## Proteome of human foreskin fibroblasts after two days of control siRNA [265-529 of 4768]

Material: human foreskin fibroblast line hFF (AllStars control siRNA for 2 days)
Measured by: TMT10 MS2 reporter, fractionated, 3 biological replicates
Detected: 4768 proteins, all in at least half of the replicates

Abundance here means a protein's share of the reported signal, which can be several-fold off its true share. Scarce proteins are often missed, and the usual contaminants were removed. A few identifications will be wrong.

Symbol,Abundance (ppm)
CCN1,730
TFRC,730
PGAM1,730
IARS1,730
TUBB6,730
RPSA,720
HSPB1,720
ACTR2,720
UTRN,720
P4HA1,720
HERC4,710
LAMB1,710
HNRNPC,710
DKFZp686J1372,710
P4HA2,710
EGFR,710
PGD,710
CTSB,700
MYL6,700
ALDH7A1,700
ANXA4,700
RARS1,700
DDB1,700
SEPTIN2,700
RPS11,700
RAB7A,700
TPM1,700
IMMT,700
TUBA1A/TUBA3D/TUBA3C,700
DDX1,690
ADH5,690
S100A11,690
NAA15,690
EHD1,690
RPS6,690
SLC25A3,690
TRIM28,690
MDH1,680
HADHB,680
SSB,680
PSMA1,680
HNRNPR,680
PSMC2,680
NANS,680
COPG1,680
H2AX,680
RPS8,670
RPL7,670
LMNB2,670
PSMC1,670
EIF3C,660
UPF1,660
DDX3X,660
PAK2,660
DDX5,660
PYGB,660
EFTUD2,660
GSTO1,660
AHCY,650
FERMT2,650
UBR4,650
LRRC59,650
SFPQ,650
PSMC5,650
PTBP1,650
H1-4,650
RPS16,640
RPLP0/RPLP0P6,640
KHSRP,640
G6PD,640
CSDE1,640
KARS1,640
TXNDC5,640
SF3B3,640
HNRNPA3,640
RPL7A,630
PRDX6,630
STRAP,630
DCTN1,630
YBX1,630
LAMC1,630
HNRNPH1,620
SMC2,620
EHD2,620
EIF2S3/EIF2S3B,620
NUDC,620
GART,620
CAPZA1,620
PPP1R12A,620
RPL17,620
PAFAH1B1,620
SLK,610
SEPTIN11,610
NSF,600
YWHAG,600
SEC23A,600
S100A10,600
EIF3L,600
VPS35,600
HEXB,600
GBE1,590
NT5E,590
TUFM,590
FHL2,590
EEF1B2,590
PDLIM7,590
ITGAV,590
ABCE1,590
PSMA7,590
RPL35A,590
CD44,590
ACO2,580
EIF5B,580
RBMX,580
SRSF1,580
RTCB,580
RUVBL2,580
CTPS1,580
PSMD3,580
TXNRD1,580
PSMA6,580
EIF3B,580
LASP1,580
DDX21,580
SQOR,570
ETF1,570
CNN3,570
OLA1,570
NARS1,570
EIF4G2,570
RPL10A,570
USP5,570
FKBP4,570
PAICS,570
PHB2,570
SMC3,570
ARCN1,570
PSMD13,570
RPS9,560
PDLIM5,560
USO1,560
STAT1,560
EIF5A/EIF5AL1/EIF5A2,560
TUBB,560
UACA,560
LAP3,560
SSRP1,560
FUBP1,550
HUWE1,550
SERPINB6,550
CDC37,550
UGP2,550
ZYX,550
NNT,550
FH,550
NPEPPS,550
RPL15,540
PCNA,540
CAPN1,540
HSD17B4,540
SF3B1,540
UBAP2L,540
MARCKS,540
SCP2,540
RUVBL1,540
KRT7,540
VARS1,530
TARS1,530
ARHGDIA,530
FLII,530
THRAP3,530
PALM2AKAP2,530
TNPO1,530
HGS,530
DSTN,530
RPL11,530
EIF2S1,530
PRKCSH,520
PUF60,520
SRP72,520
PLOD1,520
NQO1,520
HNRNPUL2,520
ARPC5,520
MATR3,520
SLC3A2,520
PARK7,520
PITRM1,520
NCKAP1,520
CYFIP1,520
RPL23A,510
PRMT1,510
USP14,510
GOT2,510
TPD52L2,510
ACAT1,510
GNAI2,510
HP1BP3,510
ECPAS,510
CYB5R3,510
CHD4,500
CARS1,500
RANGAP1,500
SRPRA,500
HNRNPDL,500
NASP,500
CAPNS1,500
NUP93,500
GSPT1,500
ERP29,500
TPT1,500
NAMPT,500
DLD,500
RPL18,490
DCN,490
TOMM70,490
RPS19,490
RSL1D1,490
LARP1,490
FUS,490
GLRX3,490
AKR1B1,490
RANBP2,490
TGM2,490
XPO1,490
ERLIN2,490
RPS7,490
PSMA3,480
FKBP9,480
LRRFIP1,480
LMCD1,480
RANBP1,480
RAN,480
CUL4B,480
MAPK1,480
SNX1,480
DDX46,480
TGFBI,480
MT2A,480
ALDH18A1,480
PHGDH,480
DYNC1LI1,470
PSME1,470
ANP32A,470
UCHL1,470
CS,470
CTSD,470
SEPTIN7,470
ARPC1A,470
RPL24,470
TOP1,470
DDX17,470
ALDH1L2,470
SBDS,470
CAD,460
PLOD3,460
PHB1,460
RPL8,460
MAPRE1,460
LTA4H,460
QARS1,460
GMPS,460
AP1B1,460
ANXA11,460
HK2,460